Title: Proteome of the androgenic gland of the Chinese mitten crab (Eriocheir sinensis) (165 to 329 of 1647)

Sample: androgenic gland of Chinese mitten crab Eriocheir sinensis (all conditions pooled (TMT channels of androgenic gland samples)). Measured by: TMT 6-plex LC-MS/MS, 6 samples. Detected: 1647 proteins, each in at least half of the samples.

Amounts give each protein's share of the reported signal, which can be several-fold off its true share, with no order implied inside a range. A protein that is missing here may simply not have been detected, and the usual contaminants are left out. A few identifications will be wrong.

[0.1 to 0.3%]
AAEL002956 Probable citrate synthase 1, mitochondrial [CCG079365.1] from Aedes aegypti
Aats-gln Probable glutaminetRNA ligase [CCG043297.1] from Drosophila melanogaster
Acadl Long-chain specific acyl-CoA dehydrogenase, mitochondrial [CCG053285.1] from Rattus norvegicus
Actn Alpha-actinin, sarcomeric [CCG078354.1] from Anopheles gambiae
AIFM3 Apoptosis-inducing factor 3 [CCG068946.1] from Homo sapiens
ALDH2 Aldehyde dehydrogenase, mitochondrial [CCG005261.1] from Homo sapiens
alphaSnap Alpha-soluble NSF attachment protein [CCG029087.1] from Drosophila melanogaster
ASL Argininosuccinate lyase [CCG017304.2] from Lithobates catesbeiana
ATIC Bifunctional purine biosynthesis protein PURH [CCG057106.2] from Gallus gallus
CCG022612.1 T-complex protein 1 subunit delta from Ochlerotatus triseriatus
CCG038588.1 Eukaryotic translation initiation factor 3 subunit I from Bombyx mori
CCG060165.1 Myophilin from Echinococcus granulosus
CCG062173.1 26S protease regulatory subunit 8 from Manduca sexta
CCG065006.1 GlycinetRNA ligase from Bombyx mori
CCG066193.1
CCG070278.1 Methylmalonate-semialdehyde dehydrogenase
CCG070675.1 uncharacterized protein LOC100749615 isoform X2
CCG073949.1
CCG079934.2
CCT7 T-complex protein 1 subunit eta [CCG071562.1] from Gallus gallus
Ces2a Pyrethroid hydrolase Ces2a [New076389.1] from Mus musculus
cher Filamin-A [CCG055856.1] from Drosophila melanogaster
chic Profilin [CCG029257.1] from Drosophila melanogaster
comt Vesicle-fusing ATPase 1 [CCG014866.2] from Drosophila melanogaster
DBI Acyl-CoA-binding protein [CCG063615.1] from Anas platyrhynchos
Ddx1 ATP-dependent RNA helicase Ddx1 [CCG026939.1] from Drosophila melanogaster
Eif4g3 Eukaryotic translation initiation factor 4 gamma 3 [CCG040596.1] from Mus musculus
Eprs Bifunctional glutamate/prolinetRNA ligase [CCG028987.3] from Mus musculus
F26E4.3 Uncharacterized peptidase C1-like protein F26E4.3 [CCG041731.1] from Caenorhabditis elegans
Flo2 Flotillin-2 [CCG051411.1] from Drosophila melanogaster
Gale UDP-glucose 4-epimerase [CCG025835.1] from Mus musculus
GALK1 Galactokinase [CCG050673.1] from Homo sapiens
GLB1 Beta-galactosidase [CCG022486.1] from Canis lupus
GLG1 Golgi apparatus protein 1 [New029999.2] from Gallus gallus
gly-5 Polypeptide N-acetylgalactosaminyltransferase 5 [CCG002557.3] from Caenorhabditis elegans
Guk1 Guanylate kinase [CCG065205.1] from Mus musculus
Hnrnpl Heterogeneous nuclear ribonucleoprotein L [CCG021495.1] from Mus musculus
Hsp22 Heat shock protein 22 [CCG068798.3] from Drosophila melanogaster
HSP90B1 Endoplasmin [CCG041998.1] from Mesocricetus auratus
HSPG2 Basement membrane-specific heparan sulfate proteoglycan core protein [CCG032067.1] from Homo sapiens
KCNMA1 Calcium-activated potassium channel subunit alpha-1 [CCG066611.1] from Canis lupus
kcp Kielin/chordin-like protein [scaffold_71099_unigene_1] from Xenopus laevis
Klkb1 Plasma kallikrein [CCG035557.2] from Rattus norvegicus
Kpnb1 Importin subunit beta-1 [CCG037429.1] from Mus musculus
lark RNA-binding protein lark [New029770.1] from Drosophila melanogaster
LARS LeucinetRNA ligase, cytoplasmic [CCG034893.1] from Homo sapiens
Lgmn Legumain [CCG006693.2] from Rattus norvegicus
MDH2 Malate dehydrogenase, mitochondrial [CCG046921.1] from Pongo abelii
Mlc-c Myosin-2 essential light chain [scaffold_96242_unigene_1] from Drosophila melanogaster
Mlc1 Myosin light chain alkali [CCG026343.2] from Drosophila virilis
Mo25 Protein Mo25 [CCG004114.2] from Drosophila melanogaster
MOV10L1 RNA helicase Mov10l1 [CCG081019.2] from Homo sapiens
Nap1l4 Nucleosome assembly protein 1-like 4 [CCG009488.1] from Mus musculus
Nefh Neurofilament heavy polypeptide [CCG065130.3] from Mus musculus
New000371.1
New025496.1
New037791.1 Mitogen-activated protein kinase kinase kinase 10
New052416.1
New061697.1
New083450.1 Apolipophorins from Locusta migratoria
Nit2 Omega-amidase NIT2 [CCG027654.1] from Rattus norvegicus
NPEPL1 Probable aminopeptidase NPEPL1 [CCG029994.1] from Pongo abelii
NSFL1C NSFL1 cofactor p47 [CCG009722.1] from Gallus gallus
Nurf-38 Inorganic pyrophosphatase [CCG052403.1] from Drosophila melanogaster
P4ha1 Prolyl 4-hydroxylase subunit alpha-1 [CCG054519.1] from Rattus norvegicus
Pa2g4 Proliferation-associated protein 2G4 [CCG046864.1] from Rattus norvegicus
Pc Pyruvate carboxylase, mitochondrial [CCG041309.1] from Rattus norvegicus
PRDX5 Peroxiredoxin-5, mitochondrial [CCG026022.1] from Homo sapiens
PRG4 Proteoglycan 4 [New008806.1] from Homo sapiens
Prm Paramyosin, short form [New042333.1] from Drosophila melanogaster
Prss42 Serine protease 42 [CCG002993.1] from Mus musculus
Psma5 Proteasome subunit alpha type-5 [CCG039286.1] from Mus musculus
Psmc6 26S protease regulatory subunit 10B [CCG008974.1] from Mus musculus
Psmd2 26S proteasome non-ATPase regulatory subunit 2 [CCG076335.1] from Mus musculus
RANBP2 E3 SUMO-protein ligase RanBP2 [CCG068769.4] from Pan troglodytes
Rho1 Ras-like GTP-binding protein Rho1 [CCG013195.1] from Drosophila melanogaster
RPL13A 60S ribosomal protein L13a [CCG020798.1] from Macaca fascicularis
RpLP0 60S acidic ribosomal protein P0 [CCG001988.1] from Ceratitis capitata
RPN2 Dolichyl-diphosphooligosaccharideprotein glycosyltransferase subunit 2 [CCG081522.1] from Pongo abelii
RPS12 40S ribosomal protein S12 [CCG075098.1] from Gallus gallus
RPS19 40S ribosomal protein S19 [CCG061576.1] from Mya arenaria
rps2 40S ribosomal protein S2 [CCG037995.1] from Ictalurus punctatus
rps3a 40S ribosomal protein S3a [CCG013607.1] from Salmo salar
RpS4 40S ribosomal protein S4 [CCG065545.1] from Spodoptera frugiperda
RpS8 40S ribosomal protein S8 [CCG039398.1] from Spodoptera frugiperda
RSF1 Remodeling and spacing factor 1 [CCG015007.4] from Homo sapiens
sgl UDP-glucose 6-dehydrogenase [CCG023874.2] from Drosophila melanogaster
SNRNP200 U5 small nuclear ribonucleoprotein 200 kDa helicase [CCG078942.1] from Homo sapiens
SNX6 Sorting nexin-6 [CCG038637.1] from Homo sapiens
SRSF1 Serine/arginine-rich splicing factor 1 [CCG040317.2] from Gallus gallus
STRAP Serine-threonine kinase receptor-associated protein [CCG058825.1] from Gallus gallus
Taldo1 Transaldolase [CCG034233.1] from Rattus norvegicus
thbs3a Thrombospondin-3a [CCG017420.1] from Danio rerio
Thop1 Thimet oligopeptidase [CCG026053.1] from Rattus norvegicus
TLN2 Talin-2 [CCG059381.1] from Homo sapiens
TPP2 Tripeptidyl-peptidase 2 [CCG070281.1] from Homo sapiens
TPR Nucleoprotein TPR [New076679.1] from Homo sapiens
USP5 Ubiquitin carboxyl-terminal hydrolase 5 [CCG035506.1] from Homo sapiens
USP9X Probable ubiquitin carboxyl-terminal hydrolase FAF-X [CCG002648.1] from Homo sapiens
VWDE von Willebrand factor D and EGF domain-containing protein [CCG066938.1] from Homo sapiens

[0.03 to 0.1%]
Aats-ala AlaninetRNA ligase, cytoplasmic [CCG053785.1] from Drosophila melanogaster
ACLY ATP-citrate synthase [CCG041195.1] from Ovis aries
ACTL6B Actin-like protein 6B [CCG056780.1] from Homo sapiens
ADSL Adenylosuccinate lyase [CCG021076.1] from Gallus gallus
alg11 GDP-Man:Man(3)GlcNAc(2)-PP-Dol alpha-1,2-mannosyltransferase [CCG001201.1] from Danio rerio
AP-2alpha AP-2 complex subunit alpha [CCG049730.1] from Drosophila melanogaster
Arfgap2 ADP-ribosylation factor GTPase-activating protein 2 [CCG048446.2] from Rattus norvegicus
BZW1 Basic leucine zipper and W2 domain-containing protein 1 [CCG070400.1] from Gallus gallus
Capzb F-actin-capping protein subunit beta [CCG082598.1] from Rattus norvegicus
CCG004413.1
CCG029998.1 Casein kinase II subunit alpha from Spodoptera frugiperda
CCG030644.1 Sperm-specific protein PHI-2B from Mytilus californianus
CCG035846.1 Carbonyl reductase
CCG042212.1 Ferritin from Pacifastacus leniusculus
CCG054451.1
CCG061149.1 Alcohol dehydrogenase class-3 from Sparus aurata
CCG080872.5 uncharacterized protein LOC103517222
CCG081857.1 Isocitrate dehydrogenase
CCG082002.3 Glycerol-3-phosphate dehydrogenase
CCT8 T-complex protein 1 subunit theta [New041293.1] from Pongo abelii
CKAP5 Cytoskeleton-associated protein 5 [CCG032576.1] from Homo sapiens
cse1l Exportin-2 [CCG039933.1] from Oreochromis niloticus
CTTN Src substrate cortactin [CCG017255.3] from Homo sapiens
DDX39B Spliceosome RNA helicase DDX39B [CCG040768.1] from Canis lupus
dre4 FACT complex subunit spt16 [CCG058658.3] from Drosophila melanogaster
DST Dystonin [CCG021742.4] from Homo sapiens
Ehd1 EH domain-containing protein 1 [CCG050765.1] from Rattus norvegicus
eIF3-S10 Eukaryotic translation initiation factor 3 subunit A [CCG021101.1] from Drosophila grimshawi
eIF5 Eukaryotic translation initiation factor 5 [CCG081628.5] from Drosophila melanogaster
Erp44 Endoplasmic reticulum resident protein 44 [CCG005889.1] from Mus musculus
exc-4 Chloride intracellular channel exc-4 [CCG080811.1] from Caenorhabditis elegans
Fah Fumarylacetoacetase [CCG027674.2] from Mus musculus
FKBP8 Peptidyl-prolyl cis-trans isomerase FKBP8 [CCG035516.1] from Homo sapiens
flr Actin-interacting protein 1 [CCG002976.1] from Drosophila melanogaster
ImpL3 L-lactate dehydrogenase [CCG058137.1] from Drosophila melanogaster
Jafrac1 Peroxiredoxin 1 [CCG001277.1] from Drosophila melanogaster
KNTC1 Kinetochore-associated protein 1 [New073626.1] from Homo sapiens
Manf Mesencephalic astrocyte-derived neurotrophic factor homolog [CCG061678.2] from Drosophila yakuba
mys Integrin beta-PS [scaffold_99900_unigene_1] from Drosophila melanogaster
New025177.1
New064754.1
NT5C3A Cytosolic 5-nucleotidase 3A [CCG048535.1] from Gallus gallus
Ost48 Dolichyl-diphosphooligosaccharideprotein glycosyltransferase 48 kDa subunit [CCG074047.1] from Drosophila melanogaster
Pdcd6ip Programmed cell death 6-interacting protein [CCG020696.1] from Rattus norvegicus
pldA Phospholipase D A [CCG024153.1] from Dictyostelium discoideum
PPO3 Phenoloxidase 3 [scaffold_88653_unigene_1] from Drosophila melanogaster
Psmb5 Proteasome subunit beta type-5 [CCG058314.1] from Rattus norvegicus
Psmc2 26S protease regulatory subunit 7 [CCG026142.2] from Mus musculus
QDPR Dihydropteridine reductase [CCG025313.1] from Homo sapiens
Rabgap1 Rab GTPase-activating protein 1 [CCG041412.1] from Mus musculus
Rpl23a 60S ribosomal protein L23a [CCG035816.1] from Rattus norvegicus
RpL3 60S ribosomal protein L3 [CCG062712.1] from Drosophila melanogaster
Rpn7 26S proteasome non-ATPase regulatory subunit 6 [CCG040902.1] from Drosophila melanogaster
rps11 40S ribosomal protein S11 [CCG058878.1] from Xenopus laevis
RpS9 40S ribosomal protein S9 [CCG072617.1] from Drosophila melanogaster
Rtn4 Reticulon-4 [CCG080440.1] from Mus musculus
SF3B1 Splicing factor 3B subunit 1 [CCG079977.1] from Homo sapiens
SMYD4 SET and MYND domain-containing protein 4 [CCG016203.1] from Pongo abelii
Spcs2 Signal peptidase complex subunit 2 [CCG054238.3] from Mus musculus
TRIP11 Thyroid receptor-interacting protein 11 [New034643.1] from Homo sapiens
TUBA1C Tubulin alpha-1C chain [CCG003646.1] from Homo sapiens
UGP2 UTPglucose-1-phosphate uridylyltransferase [CCG037038.1] from Homo sapiens
XDH Xanthine dehydrogenase/oxidase [CCG063911.2] from Gallus gallus
Xpo1 Exportin-1 [CCG013204.1] from Rattus norvegicus
ZK1073.1 Uncharacterized protein ZK1073.1 [CCG052481.1] from Caenorhabditis elegans